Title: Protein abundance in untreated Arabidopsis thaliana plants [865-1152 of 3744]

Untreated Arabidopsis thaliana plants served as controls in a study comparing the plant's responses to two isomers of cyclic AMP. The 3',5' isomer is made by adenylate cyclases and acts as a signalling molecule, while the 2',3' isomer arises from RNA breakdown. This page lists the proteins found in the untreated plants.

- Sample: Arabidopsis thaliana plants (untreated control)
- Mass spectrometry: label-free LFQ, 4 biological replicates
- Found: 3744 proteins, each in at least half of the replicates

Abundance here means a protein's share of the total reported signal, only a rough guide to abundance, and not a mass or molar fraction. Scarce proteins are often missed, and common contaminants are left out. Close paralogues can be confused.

3-hydroxyacyl-[acyl-carrier-protein] dehydratase (At5g10160) [AT5G10160]: 0.018%; Large ribosomal subunit protein uL1z (RPL10AA) [Q8VZB9]: 0.018%; Probable nucleoredoxin 1 (At1g60420) [O80763]: 0.018%; Pyruvate, phosphate dikinase 1, chloroplastic (PPDK) [O23404]: 0.018%; Phenylalanine ammonia-lyase 1 (PAL1) [P35510]: 0.017%; Argininosuccinate synthase, chloroplastic (At4g24830) [Q9SZX3]: 0.017%; AT5g14910/F2G14_30 (At5g14910) [AT5G14910]: 0.017%; Aminopeptidase P1 (APP1) [F4JQH3]: 0.017%; Jacalin-related lectin 23 (JAL23) [O80948]: 0.017%; 3-oxo-Delta(4,5)-steroid 5-beta-reductase (VEP1) [Q9STX2]: 0.017%; Glycine-rich RNA-binding protein 2, mitochondrial (RBG2) [Q9SVM8]: 0.017%; Probable N-acetyl-gamma-glutamyl-phosphate reductase, chloroplastic (At2g19940) [Q93Z70]: 0.017%; Probable aquaporin PIP1-5 (PIP1-5) [Q8LAA6]: 0.017%; Aminoaldehyde dehydrogenase ALDH10A9, peroxisomal (ALDH10A9) [Q9STS1]: 0.017%; FERREDOXIN-NADP(+) OXIDOREDUCTASE -LIKE (AT1G15140.1): 0.017%; NADH--cytochrome b5 reductase 1 (CBR1) [Q9ZNT1]: 0.017%; Serine/threonine-protein phosphatase 2A 65 kDa regulatory subunit A beta isoform (PP2AA2) [Q38950]: 0.017%; Enhancer of mRNA-decapping protein 4 (VCS) [Q9LTT8]: 0.017%; Bifunctional protein FolD 2 (FOLD2) [Q9LHH7]: 0.017%; Copper transport protein CCH (CCH) [O82089]: 0.017%; Farnesyl pyrophosphate synthase 1, mitochondrial (FPS1) [Q09152]: 0.017%; Peroxidase 57 (PER57) [Q43729]: 0.017%; Isocitrate dehydrogenase [NAD] regulatory subunit 1, mitochondrial (IDH1) [Q8LFC0]: 0.017%; Tropinone reductase homolog At2g29340 (At2g29340) [F4IKM1]: 0.017%; ATP synthase subunit gamma, mitochondrial (ATPC) [Q96250]: 0.017%.
Protein HIGH CHLOROPHYLL FLUORESCENCE PHENOTYPE 244, chloroplastic (HCF244) [O65502]: 0.017%; Rhodanese-like/PpiC domain-containing protein 12, chloroplastic (At5g19370) [Q93WI0]: 0.017%; ATP-dependent Clp protease proteolytic subunit 3, chloroplastic (CLPP3) [Q9SXJ6]: 0.017%; Large ribosomal subunit protein eL28y (RPL28C) [Q9M0E2]: 0.017%; T10F20.8 protein (At1g18070) [AT1G18070]: 0.017%; S-adenosylmethionine synthase 2 (SAM2) [P17562]: 0.017%; Bifunctional purple acid phosphatase 26 (PAP26) [Q949Y3]: 0.017%; Probable NADH dehydrogenase [ubiquinone] 1 alpha subcomplex subunit 5, mitochondrial (At5g52840) [Q9FLX7]: 0.017%; Ornithine transcarbamylase, chloroplastic (OTC) [O50039]: 0.017%; Delta-1-pyrroline-5-carboxylate synthase B (P5CSB) [P54888]: 0.016%; TBCC domain-containing protein 1 (At3g57890) [AT3G57890]: 0.016%; Acetylornithine deacetylase (At4g17830) [Q9C5C4]: 0.016%; Glyceraldehyde-3-phosphate dehydrogenase GAPCP1, chloroplastic (GAPCP1) [Q9SAJ6]: 0.016%; 2-oxoadipate dioxygenase/decarboxylase (At1g27020) [AT1G27020]: 0.016%; Uncharacterized protein At3g08030 (At3g08030) [AT3G08030]: 0.016%; Probable nucleolar protein 5-2 (NOP5-2) [Q9MAB3]: 0.016%; Putative elongation factor TypA-like SVR3, chloroplastic (SVR3) [F4K410]: 0.016%; Proteasome subunit beta type-2-B (PBD2) [O24633]: 0.016%; Elongation factor 1-beta 1 (At5g12110) [Q84WM9]: 0.016%; Fe2OG dioxygenase domain-containing protein (At3g19010) [AT3G19010]: 0.016%; TRAF-like family protein (At3g20370) [AT3G20370]: 0.016%; Protein transport protein SEC24 A (SEC24A) [Q9SFU0]: 0.016%; Fasciclin-like arabinogalactan protein 9 (FLA9) [Q9ZWA8]: 0.016%; Alpha-glucan water dikinase 1, chloroplastic (GWD1) [Q9SAC6]: 0.016%; Protein THYLAKOID FORMATION 1, chloroplastic (THF1) [Q9SKT0]: 0.016%.
nodulin/glutamine synthase-like protein (At3g53180) [AT3G53180]: 0.016%; Histidine--tRNA ligase, cytoplasmic (At3g02760) [F4IYF8]: 0.016%; Eukaryotic translation initiation factor 2 subunit alpha homolog (At2g40290) [Q9SIZ2]: 0.016%; Trifunctional UDP-glucose 4,6-dehydratase/UDP-4-keto-6-deoxy-D-glucose 3,5-epimerase/UDP-4-keto-L-rhamnose-reductase RHM2 (RHM2) [Q9LPG6]: 0.016%; Bifunctional UDP-glucose 4-epimerase and UDP-xylose 4-epimerase 1 (UGE1) [Q42605]: 0.016%; Insulin-degrading enzyme-like 1, peroxisomal (PXM16) [O22941]: 0.016%; Uracil phosphoribosyltransferase, chloroplastic (UPP) [Q9M336]: 0.016%; Large ribosomal subunit protein eL22y (RPL22C) [Q9FE58]: 0.016%; Large ribosomal subunit protein bL19cy (At5g47190) [Q8RXX5]: 0.016%; Dehydrin ERD10 (ERD10) [P42759]: 0.016%; Probable phospholipid hydroperoxide glutathione peroxidase 6, mitochondrial (GPX6) [O48646]: 0.016%; Membrane-associated protein VIPP1, chloroplastic (VIPP1) [O80796]: 0.016%; Uncharacterized protein At4g19880 (At4g19880) [AT4G19880]: 0.016%; Importin subunit alpha-1 (IMPA1) [Q96321]: 0.016%; Probable fructokinase-6, chloroplastic (At1g66430) [Q9C524]: 0.015%; Eukaryotic translation initiation factor 3 subunit H (TIF3H1) [Q9C5Z2]: 0.015%; Membrane steroid-binding protein 1 (MSBP1) [Q9XFM6]: 0.015%; Cinnamyl alcohol dehydrogenase 5 (CAD5) [O49482]: 0.015%; NADPH:quinone oxidoreductase (NQR) [Q9LK88]: 0.015%; Lectin-like protein At3g16530 (At3g16530) [Q9LK72]: 0.015%; Proteasome subunit beta type-4 (PBG1) [Q7DLR9]: 0.015%; Photosynthetic NDH subunit of lumenal location 5, chloroplastic (PNSL5) [Q9ASS6]: 0.015%; Peptidyl-prolyl cis-trans isomerase CYP38, chloroplastic (CYP38) [Q9SSA5]: 0.015%; NAD(P)-binding Rossmann-fold superfamily protein (At1g01800) [AT1G01800]: 0.015%; Ras-related protein RABE1c (RABE1C) [P28186]: 0.015%.
Pyruvate kinase (At5g63680) [AT5G63680]: 0.015%; Succinate dehydrogenase subunit 6, mitochondrial (SDH6) [Q941A6]: 0.015%; (thale cress) hypothetical protein (At1g27090) [AT1G27090]: 0.015%; Glyceraldehyde-3-phosphate dehydrogenase GAPC2, cytosolic (GAPC2) [Q9FX54]: 0.015%; Acid beta-fructofuranosidase 4, vacuolar (BFRUCT4) [Q39041]: 0.015%; Cinnamyl alcohol dehydrogenase 4 (CAD4) [P48523]: 0.015%; Chloroplastic ATP-dependent Clp protease proteolytic subunit 1 (clpP1) [P56772]: 0.015%; ATP synthase protein YMF19 (YMF19) [P93303]: 0.015%; Large ribosomal subunit protein P1y (RPP1C) [Q8LEQ0]: 0.015%, found in 3 of 4; Small ribosomal subunit protein uS3y (RPS3B) [Q9M339]: 0.015%; Nuclear transport factor 2 (NTF2) [Q9FME2]: 0.015%; Kunitz trypsin inhibitor 4 (KTI4) [Q8RXD5]: 0.015%; 12-oxophytodienoate reductase 1 (OPR1) [Q8LAH7]: 0.015%; Omega-amidase, chloroplastic (NLP3) [Q8RUF8]: 0.015%; Probable pterin-4-alpha-carbinolamine dehydratase, chloroplastic (ATP1) [Q9LU63]: 0.015%; Mitochondrial outer membrane protein porin 2 (VDAC2) [Q9FJX3]: 0.015%; Centromere/kinetochore protein zw10 homolog (ZW10) [O48626]: 0.015%, found in 3 of 4; ATP-citrate synthase alpha chain protein 1 (ACLA-1/ACLA-2) [Q9SGY2]: 0.015%; ARM repeat superfamily protein (At3g08947) [AT3G08947]: 0.015%; Aldose 1-epimerase (At3g17940) [AT3G17940]: 0.015%; SNF1-related protein kinase catalytic subunit alpha KIN10 (KIN10) [Q38997]: 0.015%; Patellin-2 (PATL2) [Q56ZI2]: 0.015%; Heat shock 70 kDa protein 15 (HSP70-15) [F4HQD4]: 0.015%; 4-hydroxy-3-methylbut-2-enyl diphosphate reductase, chloroplastic (ISPH) [Q94B35]: 0.015%; Hsp70-Hsp90 organizing protein 1 (HOP1) [Q9LNB6]: 0.015%.
Signal recognition particle subunit SRP54 3 (SRP-54C) [P49967]: 0.015%; Large ribosomal subunit protein uL10c (RPL10) [Q9FY50]: 0.014%; Chaperone protein ClpC2, chloroplastic (CLPC2) [Q9SXJ7]: 0.014%; GDP-mannose 4,6 dehydratase 2 (MUR1) [P93031]: 0.014%; Protein RETICULATA-RELATED 4, chloroplastic (RER4) [Q94CJ5]: 0.014%; Peroxisomal 2,4-dienoyl-CoA reductase [(3E)-enoyl-CoA-producing] (At3g12800) [Q9LTV6]: 0.014%; Metacaspase-4 (AMC4) [O64517]: 0.014%; Ras-related protein RABC1 (RABC1) [O23657]: 0.014%; Adenosylhomocysteinase 2 (SAHH2) [Q9LK36]: 0.014%; Exportin-2 (CAS) [Q9ZPY7]: 0.014%; Phospho-2-dehydro-3-deoxyheptonate aldolase 2, chloroplastic (DHS2) [Q00218]: 0.014%; PLAT domain-containing protein 1 (PLAT1) [O65660]: 0.014%; Carboxyltransferase Interactor1 (At1g42960) [AT1G42960]: 0.014%; Enoyl reductase (ER) domain-containing protein (At4g21580) [AT4G21580]: 0.014%; Chlorophyllase-1 (CLH1) [O22527]: 0.014%; Transportin-1 (TRN1) [Q8H0U4]: 0.014%; Tryptophan--tRNA ligase, cytoplasmic (At3g04600) [Q9SR15]: 0.014%; Phragmoplastin DRP1C (DRP1C) [Q8LF21]: 0.014%; Nudix hydrolase 3 (NUDT3) [Q8L831]: 0.014%; Histone H3.1 (HTR2/At1g13370/MGH3/…) [P59226]: 0.014%; Uroporphyrinogen decarboxylase 1, chloroplastic (HEME1) [Q93ZB6]: 0.014%; Hyperosmolality-gated Ca2+ permeable channel 3.1 (OSCA3.1) [Q9C8G5]: 0.014%; Uncharacterized protein At5g14260 (At5g14260) [AT5G14260]: 0.014%; At2g27680/F15K20.22 (At2g27680) [AT2G27680]: 0.014%; Pyruvate kinase (At2g36580) [AT2G36580]: 0.014%.
Very-long-chain 3-oxoacyl-CoA reductase 1 (KCR1) [Q8L9C4]: 0.014%; Mitochondrial adenine nucleotide transporter ADNT1 (ADNT1) [O04619]: 0.014%; Protein disulfide-isomerase 2-3 (PDIL2-3) [O48773]: 0.014%; CBS domain-containing protein CBSX3, mitochondrial (CBSX3) [Q9LEV3]: 0.014%; Protein transport protein SEC13 homolog A (SEC13A) [Q9SRI1]: 0.014%; Proteasome subunit beta type-5-A (PBE1) [O23717]: 0.014%; ARM repeat superfamily protein (At5g36230) [AT5G36230]: 0.014%; Chaperonin CPN60-like 2, mitochondrial (At3g13860) [Q93ZM7]: 0.014%; SELENOPROTEIN O (At5g13030) [AT5G13030]: 0.014%; UTP--glucose-1-phosphate uridylyltransferase 1 (UGP1) [P57751]: 0.014%; UDP-glycosyltransferase 74F2 (UGT74F2) [O22822]: 0.014%; Clathrin heavy chain 2 (CHC2) [Q0WLB5]: 0.014%; Protein SGT1 homolog B (SGT1B) [Q9SUT5]: 0.014%; Long chain acyl-CoA synthetase 9, chloroplastic (LACS9) [Q9CAP8]: 0.014%; Histidinol dehydrogenase, chloroplastic (HISN8) [Q9C5U8]: 0.014%; EMBRYO DEFECTIVE 2799 (At2g39080) [AT2G39080]: 0.014%; Vegetative storage protein 1 (VSP1) [O49195]: 0.014%; Probable carboxylesterase 5 (CXE5) [Q9FX94]: 0.014%; Indole-3-glycerol phosphate synthase, chloroplastic (IGPS) [P49572]: 0.014%; At1g04040/F21M11_2 (At1g04040) [AT1G04040]: 0.014%; Imidazole glycerol phosphate synthase hisHF, chloroplastic (HISN4) [Q9SZ30]: 0.014%; Signal recognition particle subunit SRP54, chloroplastic (FFC) [P37107]: 0.014%; Oxysterol-binding protein-related protein 3C (ORP3C) [Q93Y40]: 0.014%; Small ribosomal subunit protein uS15c (rps15) [P56805]: 0.014%; ATP phosphoribosyltransferase 1, chloroplastic (HISN1A) [Q9S762]: 0.013%.
Stromal processing peptidase, chloroplastic (SPP) [Q9FIH8]: 0.013%; Alpha/beta-Hydrolases superfamily protein (At2g32520) [AT2G32520]: 0.013%; Proteasome subunit alpha type-4-A (PAC1) [O81148]: 0.013%; Probable pectin methylesterase CGR2 (CGR2) [Q9M2Y6]: 0.013%; Ubiquitin carboxyl-terminal hydrolase 6 (UBP6) [Q949Y0]: 0.013%; AT5G36210.1: 0.013%; Phosphoethanolamine N-methyltransferase 3 (NMT3) [Q9C6B9]: 0.013%; Mannose-1-phosphate guanylyltransferase 1 (CYT1) [O22287]: 0.013%; Ras-related protein RABA1c (RABA1C) [Q9FK68]: 0.013%; Eukaryotic translation initiation factor 3 subunit D (TIF3D1) [P56820]: 0.013%; AT1G07750 protein (At1g07750) [AT1G07750]: 0.013%; phosphoribosylaminoimidazole carboxylase (At2g37690) [AT2G37690]: 0.013%; Nicalin (At3g44330) [AT3G44330]: 0.013%; Apoptosis inhibitory protein 5 (API5) (At2g34040) [AT2G34040]: 0.013%; Polyribonucleotide nucleotidyltransferase 1, chloroplastic (PNP1) [Q8GZQ3]: 0.013%; AIG2-like protein B (AIG2LB) [Q9FIX1]: 0.013%; 3'(2'),5'-bisphosphate nucleotidase 1 (SAL1) [Q42546]: 0.013%; Peroxidase 39 (PER39) [Q9SUT2]: 0.013%; Small ribosomal subunit protein uS10y (RPS20B) [Q9STY6]: 0.013%; Eukaryotic peptide chain release factor subunit 1-2 (ERF1-2) [Q9LPV8]: 0.013%; Protein transport protein SEC23 F (SEC23F) [Q8VXX0]: 0.013%; Mitochondrial carnitine/acylcarnitine carrier-like protein (BOU) [Q93XM7]: 0.013%; Aldo/keto reducatase family protein (At1g04420) [AT1G04420]: 0.013%; Glycerol kinase (GLPK) [Q9M8L4]: 0.013%; Malate dehydrogenase 1, peroxisomal (PMDH1) [O82399]: 0.013%.
transaldolase (At1g12230) [AT1G12230]: 0.013%; secreted aspartic protease 2 (AT1G03220.1): 0.013%; Enoyl reductase (ER) domain-containing protein (At3g56460) [AT3G56460]: 0.013%; Cyclase-associated protein 1 (CAP1) [O65902]: 0.013%; Glutamate dehydrogenase 1 (GDH1) [Q43314]: 0.013%; Probable voltage-gated potassium channel subunit beta (KAB1) [O23016]: 0.013%; Glutathione S-transferase DHAR2 (DHAR2) [Q9FRL8]: 0.013%; D-3-phosphoglycerate dehydrogenase 2, chloroplastic (PGDH2) [O04130]: 0.013%; Beta-adaptin-like protein C (BETAC-AD) [O81742]: 0.013%; Small ribosomal subunit protein uS17x (RPS11C) [P42733]: 0.013%; Large ribosomal subunit protein uL13c (RPL13) [Q9SYL9]: 0.013%; Gamma carbonic anhydrase-like 1, mitochondrial (GAMMACAL1) [Q9FMV1]: 0.013%; Chaperone protein dnaJ 3 (ATJ3) [Q94AW8]: 0.013%; Probable glucan 1,3-alpha-glucosidase (PSL5) [Q9FN05]: 0.013%; Large ribosomal subunit protein eL36y (RPL36B) [Q9M352]: 0.013%; Acireductone dioxygenase 3 (ARD3/ARD2) [Q8W108]: 0.013%; Probable UDP-arabinopyranose mutase 5 (RGP5) [Q9FFD2]: 0.013%; ABC transporter F family member 1 (ABCF1) [Q9FJH6]: 0.013%; Peroxisomal membrane protein 11D (PEX11D) [O80845]: 0.013%; Protein translocase subunit SECA1, chloroplastic (SECA1) [Q9SYI0]: 0.013%; 29 kDa ribonucleoprotein, chloroplastic (CP29A) [Q43349]: 0.013%; 12-oxophytodienoate reductase 3 (OPR3) [Q9FUP0]: 0.013%; MLP-like protein 43 (MLP43) [Q9SSK5]: 0.013%; Starch synthase 1, chloroplastic/amyloplastic (SS1) [Q9FNF2]: 0.013%; CBBY-like protein (CBBY) [Q94K71]: 0.012%.
Protein MET1, chloroplastic (MET1) [Q94BS2]: 0.012%; Peroxidase 71 (PER71) [Q43387]: 0.012%; Small ribosomal subunit protein uS11c (rps11) [P56802]: 0.012%; Probable plastid-lipid-associated protein 4, chloroplastic (PAP4) [Q9LU85]: 0.012%; Glucose-6-phosphate 1-dehydrogenase 2, chloroplastic (G6PD2) [Q9FY99]: 0.012%; Pentatricopeptide repeat-containing protein At4g16390, chloroplastic (P67) [Q8GWE0]: 0.012%; Eukaryotic translation initiation factor 3 subunit K (TIF3K1) [Q9SZA3]: 0.012%; Soluble inorganic pyrophosphatase 5 (PPA5/PPA1) [O82597]: 0.012%; 26S proteasome non-ATPase regulatory subunit 14 homolog (RPN11) [Q9LT08]: 0.012%; oxidation resistance 5 (At5g39590) [AT5G39590]: 0.012%; AP-2 complex subunit alpha-2 (ALPHAC-AD/ALPHA-ADR) [Q8LPK4]: 0.012%; Stress-response A/B barrel domain-containing protein At5g22580 (At5g22580) [Q9FK81]: 0.012%; SKP1-like protein 1A (SKP1A) [Q39255]: 0.012%; Large ribosomal subunit protein eL33x (RPL35AD/RPL35AC) [P51422]: 0.012%; Light-harvesting complex-like protein 3 isotype 2, chloroplastic (LIL3.2) [Q6NKS4]: 0.012%; Nascent polypeptide-associated complex subunit alpha-like protein 3 (At5g13850) [Q6ICZ8]: 0.012%; Aquaporin PIP1-2 (PIP1-2) [Q06611]: 0.012%; Subtilisin-like protease SBT1.7 (SBT1.7) [O65351]: 0.012%; AT5G41970.1: 0.012%; Pentatricopeptide repeat-containing protein At5g46580, chloroplastic (At5g46580) [Q9LS25]: 0.012%; Diphosphomevalonate decarboxylase MVD1, peroxisomal (MVD1) [O23722]: 0.012%; AT5G43960.2: 0.012%; Probable steroid-binding protein 3 (MP3) [Q9SK39]: 0.012%; Indole glucosinolate O-methyltransferase 4 (IGMT4) [Q9LPU8]: 0.012%; Uncharacterized protein At1g76010 (At1g76010) [AT1G76010]: 0.012%.
Large ribosomal subunit protein uL24c (RPL24) [P92959]: 0.012%; Fructose-1,6-bisphosphatase, cytosolic (CYFBP) [Q9MA79]: 0.012%; Vesicle-fusing ATPase (NSF) [Q9M0Y8]: 0.012%; Glutathione S-transferase 3, mitochondrial (At1g65820) [AT1G65820]: 0.012%; Nitrate reductase [NADH] 1 (NIA1) [P11832]: 0.012%; 26S proteasome non-ATPase regulatory subunit 4 homolog (RPN10) [P55034]: 0.012%; Beta-glucosidase 21 (BGLU21) [Q9C525]: 0.012%; Ubiquitin-conjugating enzyme E2 36 (UBC36) [Q9FZ48]: 0.012%; DNA-directed RNA polymerase subunit beta'' (rpoC2) [P56764]: 0.012%; Spermidine synthase 2 (SPDSYN2) [O48661]: 0.012%; Pentatricopeptide repeat-containing protein At1g02150 (At1g02150) [Q8LPS6]: 0.012%; Glutathione S-transferase U5 (GSTU5) [P46421]: 0.012%; Cycloartenol-C-24-methyltransferase (SMT1) [Q9LM02]: 0.012%; DEAD-box ATP-dependent RNA helicase 53, mitochondrial (RH53) [Q9LUW5]: 0.012%; Outer envelope pore protein 16-3, chloroplastic/mitochondrial (OEP163) [O48528]: 0.012%; Translocase of chloroplast 33, chloroplastic (TOC33) [O23680]: 0.012%; Eukaryotic initiation factor 4A-III homolog (EIF4A3) [Q94A52]: 0.012%; NAD-dependent malic enzyme 1, mitochondrial (NAD-ME1) [Q9SIU0]: 0.012%; Transmembrane 9 superfamily member 12 (TMN12) [F4JRE0]: 0.012%; RGG repeats nuclear RNA binding protein B (RGGB) [O23593]: 0.012%; Peptidyl-prolyl cis-trans isomerase (At1g26550) [AT1G26550]: 0.012%, found in 3 of 4; Haloacid dehalogenase-like hydrolase (HAD) superfamily protein (At5g45170) [AT5G45170]: 0.011%; At2g21530 (At2g21530) [AT2G21530]: 0.011%; Oxygen-evolving enhancer protein 1-2, chloroplastic (PSBO2) [Q9S841]: 0.011%; 26S proteasome regulatory subunit S10B homolog B (RPT4B) [Q9MAK9]: 0.011%.
Proteasome subunit alpha type-6-B (PAA2) [O81147]: 0.011%; Cinnamyl alcohol dehydrogenase 7 (CAD7) [Q02971]: 0.011%; Aquaporin PIP2-7 (PIP2-7) [P93004]: 0.011%; NADH dehydrogenase [ubiquinone] flavoprotein 2, mitochondrial (At4g02580) [O22769]: 0.011%; (thale cress) hypothetical protein (At5g44720) [AT5G44720]: 0.011%; Glycerol-3-phosphate acyltransferase, chloroplastic (ATS1) [Q43307]: 0.011%; Large ribosomal subunit protein eL19y (RPL19C) [P49693]: 0.011%; Large ribosomal subunit protein uL2x (RPL8C) [Q42064]: 0.011%; Probable beta-D-xylosidase 7 (BXL7) [Q9SGZ5]: 0.011%; Dolichyl-diphosphooligosaccharide--protein glycosyltransferase subunit 1B (OST1B) [Q9ZUA0]: 0.011%; Transmembrane 9 superfamily member 3 (TMN3) [Q9ZPS7]: 0.011%; Cyclase-like protein 1 (CYCLASE1) [Q93V74]: 0.011%; Ribonuclease J (RNJ) [Q84W56]: 0.011%; 24-methylenesterol C-methyltransferase 2 (SMT2) [Q39227]: 0.011%; Carotenoid 9,10(9',10')-cleavage dioxygenase 1 (CCD1) [O65572]: 0.011%; Probable methyltransferase PMT1 (At3g23300) [Q8H118]: 0.011%; Small ribosomal subunit protein uS19c (rps19) [P56808]: 0.011%; Protein YCF54, chloroplastic (YCF54) [Q9LVM3]: 0.011%; Eukaryotic translation initiation factor 5A-3 (ELF5A-3) [Q9C505]: 0.011%; Cytochrome B5 isoform C (CYTB5-C) [Q9ZNV4]: 0.011%; AT2G34250 protein (At2g34250) [AT2G34250]: 0.011%; Ultraviolet-B receptor UVR8 (UVR8) [Q9FN03]: 0.011%; 3-hydroxyacyl-[acyl-carrier-protein] dehydratase (At2g22230) [AT2G22230]: 0.011%; Large ribosomal subunit protein bL31c (RPL31) [Q9FWS4]: 0.011%; Glucose-6-phosphate 1-dehydrogenase 5, cytoplasmic (G6PD5) [Q9LK23]: 0.011%.
Chlorophyll synthase, chloroplastic (CHLG) [Q38833]: 0.011%; Coatomer subunit alpha-1 (At1g62020) [Q94A40]: 0.011%; Thiohydroximate-O-sulfate sulfur/sulfate-lyase (nitrile-forming) NSP5 (NSP5) [Q93XW5]: 0.011%; Uncharacterized protein At3g62360 (At3g62360) [AT3G62360]: 0.011%; Protein CURVATURE THYLAKOID 1B, chloroplastic (CURT1B) [Q8LCA1]: 0.011%; ACT domain-containing protein ACR12 (ACR12) [Q9LZ23]: 0.011%; Indole glucosinolate O-methyltransferase 5 (IGMT5) [Q9SRD4]: 0.011%; 1,4-alpha-glucan-branching enzyme 2-2, chloroplastic/amyloplastic (SBE2.2) [Q9LZS3]: 0.011%; DUF3700 domain-containing protein (At5g43830) [AT5G43830]: 0.011%; PsbP-like protein 1, chloroplastic (PPL1) [P82538]: 0.011%; Sucrose synthase 1 (SUS1) [P49040]: 0.011%; MAR-binding filament-like protein 1 (MFP1) [Q9LW85]: 0.011%; Glutathione S-transferase U13 (GSTU13) [Q9FUS6]: 0.011%.